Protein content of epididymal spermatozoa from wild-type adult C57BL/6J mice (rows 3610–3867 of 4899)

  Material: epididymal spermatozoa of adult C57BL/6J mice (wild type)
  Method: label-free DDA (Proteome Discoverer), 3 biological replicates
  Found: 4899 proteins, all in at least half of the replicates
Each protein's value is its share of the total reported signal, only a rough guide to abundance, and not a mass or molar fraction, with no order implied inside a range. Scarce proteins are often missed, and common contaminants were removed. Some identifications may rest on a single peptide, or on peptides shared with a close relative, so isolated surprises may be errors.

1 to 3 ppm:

| Gene | Protein name |
| --- | --- |
| 1700009N14Rik | GTP-binding nuclear protein Ran |
| 4933416I08Rik | RIKEN cDNA 4933416I08 gene |
| 4933430I17Rik | RIKEN cDNA 4933430I17 gene |
| Abca13 | ATP-binding cassette sub-family A member 13 |
| Abcg3 | ATP-binding cassette sub-family G member 3 |
| Abhd5 | 1-acylglycerol-3-phosphate O-acyltransferase ABHD5 |
| Actbl2 | Beta-actin-like protein 2 |
| Acte1 | Actin, epsilon 1 |
| Actl10 | Actin-like protein 10 |
| Actl6a | Actin-like protein 6A |
| Adam10 | Disintegrin and metalloproteinase domain-containing protein 10 |
| Adgre5 | Adhesion G protein-coupled receptor E5 |
| Adipoq | Adiponectin, C1Q and collagen domain containing |
| Adprm | Manganese-dependent ADP-ribose/CDP-alcohol diphosphatase |
| Akr1c12 | Aldo-keto reductase a |
| Alg11 | GDP-Man:Man(3)GlcNAc(2)-PP-Dol alpha-1,2-mannosyltransferase |
| Alpg | Alkaline phosphatase, germ cell type |
| Amotl1 | Angiomotin-like protein 1 |
| Amy1 | Alpha-amylase 1 |
| Ankrd48 | Ankyrin repeat domain 36 |
| Ano5 | Anoctamin-5 |
| Ap3m1 | AP-3 complex subunit mu-1 |
| Apip | Methylthioribulose-1-phosphate dehydratase |
| Apob | Apolipoprotein B |
| Atg12 | Ubiquitin-like protein ATG12 |
| Atg4b | Cysteine protease |
| Atp2b3 | Calcium-transporting ATPase |
| Atxn2l | Ataxin-2-like protein |
| Avl9 | Late secretory pathway protein AVL9 homolog |
| Banf1 | Barrier-to-autointegration factor |
| BB014433 | Expressed sequence BB014433 |
| Cbx1 | Chromobox 1 |
| Ccdc25 | Coiled-coil domain-containing protein 25 |
| Ccdc60 | Coiled-coil domain-containing protein 60 |
| Ccnyl1 | Cyclin-Y-like protein 1 |
| Cd74 | H-2 class II histocompatibility antigen gamma chain |
| Cd82 | CD82 antigen |
| Cdiptos | CDIP transferase, opposite strand |
| Cdk5 | Cyclin-dependent kinase 5 |
| Cdkn1b | Cyclin-dependent kinase inhibitor 1B |
| Cfap36 | Cilia- and flagella-associated protein 36 |
| Chmp1b1 | Charged multivesicular body protein 1B1 |
| Chmp5 | Charged multivesicular body protein 5 |
| Clca1 | Calcium-activated chloride channel regulator 1 |
| Clec3b | C-type lectin domain family 3, member b |
| Cnbd2 | Cyclic nucleotide-binding domain-containing protein 2 |
| Cnn3 | Calponin-3 |
| Cog4 | Conserved oligomeric Golgi complex subunit 4 |
| Col6a3 | von Willebrand factor A domain-containing protein 1 |
| Coq10a | Coenzyme Q10A |
| Cplane1 | Ciliogenesis and planar polarity effector 1 |
| Cpsf6 | Cleavage and polyadenylation specific factor 6 |
| Cpt1c | Palmitoyl thioesterase CPT1C |
| Crlf3 | Cytokine receptor-like factor 3 |
| Ctnna2 | Catenin alpha-2 |
| Cyba | Cytochrome b-245 light chain |
| Cybb | NADPH oxidase 2 |
| Cystm1 | Cysteine-rich and transmembrane domain-containing protein 1 |
| Dctn4 | Dynactin subunit 4 |
| Ddah1 | N(G),N(G)-dimethylarginine dimethylaminohydrolase 1 |
| Dhcr7 | 7-dehydrocholesterol reductase |
| Dlg2 | Disks large homolog 2 |
| Dnah11 | Dynein, axonemal, heavy chain 11 |
| Dnajc1 | DnaJ homolog subfamily C member 1 |
| Dnajc15 | DnaJ homolog subfamily C member 15 |
| Dnajc7 | DnaJ heat shock protein family (Hsp40) member C7 |
| Dnhd1 | Dynein heavy chain domain-containing protein 1 |
| Drg1 | Developmentally-regulated GTP-binding protein 1 |
| Echdc3 | Enoyl-CoA hydratase domain-containing protein 3, mitochondrial |
| Eipr1 | EARP and GARP complex-interacting protein 1 |
| Eml4 | Echinoderm microtubule associated protein like 4 |
| Eny2 | Transcription and mRNA export factor ENY2 |
| Erfl | ETS repressor factor like |
| Eri3 | ERI1 exoribonuclease 3 |
| Exoc5 | Exocyst complex component 5 |
| Exoc7 | Exocyst complex component 7 |
| FAM120A | Constitutive coactivator of PPAR-gamma-like protein 1 |
| Fam210a | Protein FAM210A |
| Fam228b | Protein FAM228B |
| Fam81a | Protein FAM81A |
| Far1 | Fatty acyl-CoA reductase 1 |
| Fbxl9 | F-box and leucine-rich repeat protein 9 |
| Fkbp11 | Peptidyl-prolyl cis-trans isomerase FKBP11 |
| Fkbpl | FK506-binding protein-like |
| Fndc8 | Fibronectin type III domain-containing protein 8 |
| Fthl17e | Ferritin heavy polypeptide-like 17E |
| Gabarapl1 | Gamma-aminobutyric acid receptor-associated protein-like 1 |
| Gadd45gip1 | Large ribosomal subunit protein mL64 |
| Galnt10 | Polypeptide N-acetylgalactosaminyltransferase 10 |
| Garin2 | Golgi-associated RAB2 interactor protein 2 |
| Gga1 | ADP-ribosylation factor-binding protein GGA1 |
| Glrx | Glutaredoxin-1 |
| Gm36245 | Predicted gene, 36245 |
| Gm42957 | Predicted gene 42957 |
| Gm5478 | Predicted pseudogene 5478 |
| Gm58354 | Solute carrier family 35 member A4 |
| Gna13 | Guanine nucleotide-binding protein subunit alpha-13 |
| Gne | Glucosamine (UDP-N-acetyl)-2-epimerase/N-acetylmannosamine kinase |
| Gtdc1 | tRNA-queuosine alpha-mannosyltransferase |
| Gtpbp1 | GTP-binding protein 1 |
| H2-Aa | H-2 class II histocompatibility antigen, A-U alpha chain |
| Hectd4 | HECT domain E3 ubiquitin protein ligase 4 |
| Hnrnpr | Heterogeneous nuclear ribonucleoprotein R |
| Hras | GTPase HRas |
| Htra3 | Serine protease HTRA3 |
| Ik | Protein Red |
| Inhca | Inhibitor of carbonic anhydrase |
| Ints7 | Integrator complex subunit 7 |
| Irgm1 | Immunity-related GTPase family M protein 1 |
| Itih3 | Inter-alpha-trypsin inhibitor heavy chain H3 |
| Kank1 | KN motif and ankyrin repeat domains 1 |
| Kcnj6 | G protein-activated inward rectifier potassium channel 2 |
| Kdm5d | Lysine-specific demethylase 5D |
| Kmt2d | [histone H3]-lysine(4) N-methyltransferase |
| Lactb2 | Endoribonuclease LACTB2 |
| Lage3 | L antigen family, member 3 |
| Lbr | Delta(14)-sterol reductase LBR |
| Lkaaear1 | Protein LKAAEAR1 |
| Lpcat1 | Lysophosphatidylcholine acyltransferase 1 |
| Lrrn4 | Leucine-rich repeat neuronal protein 4 |
| Lsm4 | U6 snRNA-associated Sm-like protein LSm4 |
| Lsm6 | U6 snRNA-associated Sm-like protein LSm6 |
| Lsm8 | U6 snRNA-associated Sm-like protein LSm8 |
| Ly6e | Lymphocyte antigen 6 family member E |
| Lyz2 | Lysozyme C-2 |
| Lzic | Protein LZIC |
| Macrod2 | ADP-ribose glycohydrolase MACROD2 |
| Mal2 | Protein MAL2 |
| Man2a2 | Alpha-mannosidase 2x |
| Map1b | Microtubule-associated protein 1B |
| Map1s | Microtubule-associated protein 1S |
| Mmp16 | Matrix metalloproteinase-16 |
| Mrpl43 | Large ribosomal subunit protein mL43 |
| Mrpl46 | Large ribosomal subunit protein mL46 |
| Mtatp6 | ATP synthase F(0) complex subunit a |
| Mtx3 | Metaxin |
| Mup6 | Major urinary protein 6 |
| Myl12b | Myosin regulatory light chain 12B |
| Napsa | Napsin-A |
| Nars2 | Asparaginyl-tRNA synthetase |
| Ndrg3 | Protein NDRG3 |
| Ndufaf5 | Arginine-hydroxylase NDUFAF5, mitochondrial |
| Ndufb1 | NADH dehydrogenase [ubiquinone] 1 beta subcomplex subunit 1 |
| Necap1 | Adaptin ear-binding coat-associated protein 1 |
| Neu1 | Sialidase-1 |
| Nid1 | Nidogen-1 |
| Nqo1 | NAD(P)H dehydrogenase [quinone] 1 |
| Ntpcr | Cancer-related nucleoside-triphosphatase homolog |
| Nuak2 | NUAK family SNF1-like kinase 2 |
| Nubp1 | Cytosolic Fe-S cluster assembly factor NUBP1 |
| Nucks1 | Nuclear casein kinase and cyclin-dependent kinase substrate 1 |
| Nudcd1 | NudC domain-containing protein 1 |
| Nudt15 | Nucleotide triphosphate diphosphatase NUDT15 |
| Nudt16 | U8 snoRNA-decapping enzyme |
| Opa3 | Optic atrophy 3 protein homolog |
| Osbpl1a | Oxysterol-binding protein |
| Otulin | Ubiquitin thioesterase otulin |
| Pacs1 | Phosphofurin acidic cluster sorting protein 1 |
| Pacsin3 | Protein kinase C and casein kinase II substrate protein 3 |
| Parp1 | Poly [ADP-ribose] polymerase 1 |
| Pate10 | Prostate and testis expressed 10 |
| Pfdn4 | Prefoldin subunit 4 |
| Pik3c3 | Phosphatidylinositol 3-kinase catalytic subunit type 3 |
| Pisd | Phosphatidylserine decarboxylase proenzyme, mitochondrial |
| Pklr | Pyruvate kinase |
| Plac8 | Placenta-specific gene 8 protein |
| Pld3 | 5'-3' exonuclease PLD3 |
| Plxnb2 | Plexin-B2 |
| Pml | Protein PML |
| Pnkd | Probable thioesterase PNKD |
| Pofut1 | GDP-fucose protein O-fucosyltransferase 1 |
| Pofut2 | GDP-fucose protein O-fucosyltransferase 2 |
| Ppih | Peptidyl-prolyl cis-trans isomerase H |
| Ppp1r12b | Protein phosphatase 1 regulatory subunit |
| Prkaa1 | 5'-AMP-activated protein kinase catalytic subunit alpha-1 |
| Prnp | Major prion protein |
| Prss41 | Serine protease 41 |
| Prss59 | 1700074P13Rik protein |
| Psme3 | Proteasome activator complex subunit 3 |
| Psmg3 | Proteasome assembly chaperone 3 |
| Ptpn1 | Tyrosine-protein phosphatase non-receptor type 1 |
| Pycard | Apoptosis-associated speck-like protein containing a CARD |
| Pym1 | Partner of Y14 and mago |
| Qpctl | Glutaminyl-peptide cyclotransferase-like protein |
| Qrsl1 | Glutamyl-tRNA(Gln) amidotransferase subunit A, mitochondrial |
| Rab25 | Ras-related protein Rab-25 |
| Rab27b | Ras-related protein Rab-27B |
| Rcn3 | Reticulocalbin 3, EF-hand calcium binding domain |
| Reep3 | Receptor expression-enhancing protein 3 |
| Rictor | Rapamycin-insensitive companion of mTOR |
| Rmnd5a | E3 ubiquitin-protein ligase RMND5A |
| RO60 | RNA-binding protein Ro60 |
| Rp2 | Protein XRP2 |
| Rpe | Ribulose-5-phosphate-3-epimerase |
| Rpl22l1 | Ribosomal protein eL22-like 1 |
| S100a9 | Protein S100-A9 |
| Saa4 | Serum amyloid A-4 protein |
| Scyl1 | N-terminal kinase-like protein |
| Sec24a | Protein transport protein Sec24A |
| Sec24b | SEC24 homolog B, COPII coat complex component |
| Septin12 | Septin 12 |
| Serpinb6b | NK13 |
| Setd7 | Histone-lysine N-methyltransferase SETD7 |
| Sf3b6 | Splicing factor 3B subunit 6 |
| Sh3gl1 | Endophilin-A2 |
| Slc33a1 | Acetyl-coenzyme A transporter 1 |
| Slc41a3 | Solute carrier family 41 member |
| Slc44a4 | Choline transporter-like protein |
| Smarca5 | SWI/SNF-related matrix-associated actin-dependent regulator of chromatin subfamily A member 5 |
| Smim9 | Small integral membrane protein 9 |
| Smoc1 | SPARC related modular calcium binding 1 |
| Snapc1 | snRNA-activating protein complex subunit 1 |
| Snrpd1 | Small nuclear ribonucleoprotein Sm D1 |
| Spatc1 | Spermatogenesis and centriole associated 1 |
| Sphk1 | Sphingosine kinase 1 |
| SPMIP3 | Protein SPMIP3 |
| Srp14 | Signal recognition particle 14 kDa protein |
| Ssr3 | Translocon-associated protein subunit gamma |
| Sult1a1 | Sulfotransferase |
| Sumo1 | Small ubiquitin-related modifier 1 |
| Sun1 | SUN domain-containing protein 1 |
| Tbc1d10a | TBC1 domain family, member 10a |
| Tbc1d22a | TBC1 domain family, member 22a |
| Tcea1 | Transcription elongation factor A protein 1 |
| Tecta | Alpha-tectorin |
| Timm22 | Translocase of inner mitochondrial membrane 22 |
| Tmem141 | Transmembrane protein 141 |
| Tmem237 | Transmembrane protein 237 |
| Tmem50b | Transmembrane protein 50B |
| Tmem81 | Transmembrane protein 81 |
| Tmub2 | Transmembrane and ubiquitin-like domain-containing protein 2 |
| Tnp2 | Nuclear transition protein 2 |
| Tom1l2 | TOM1-like protein 2 |
| Tor1b | Torsin-1B |
| Tpk1 | Thiamine pyrophosphokinase 1 |
| Trappc1 | Trafficking protein particle complex subunit 1 |
| Trappc6b | Trafficking protein particle complex subunit 6B |
| Trim42 | Tripartite motif-containing protein 42 |
| Tvp23b | Golgi apparatus membrane protein TVP23 homolog B |
| U2af1 | Splicing factor U2AF 35 kDa subunit |
| Ube2b | Ubiquitin-conjugating enzyme E2 B |
| Ube2j1 | Ubiquitin-conjugating enzyme E2J 1 |
| Ubqln1 | Ubiquilin-1 |
| Ufm1 | Ubiquitin-fold modifier 1 |
| Unc45a | Unc-45 myosin chaperone A |
| Vps13c | Intermembrane lipid transfer protein VPS13C |
| Wbp11 | WW domain-binding protein 11 |
| Wbp2 | WW domain-binding protein 2 |
| Wdr44 | WD repeat-containing protein 44 |
| Wdr93 | WD repeat-containing protein 93 |
| Wfdc11 | Protein WFDC11 |
| Wipi2 | WD repeat domain, phosphoinositide interacting 2 |
| Ybx1 | Y-box-binding protein 1 |
| Yipf4 | Protein YIPF4 |
| Zbed5 | Zinc finger BED-type containing 5 |
| Zc3hav1 | Zinc finger CCCH-type antiviral protein 1 |
| Zdhhc20 | Palmitoyltransferase ZDHHC20 |
| Znf512 | Zinc finger protein 512 |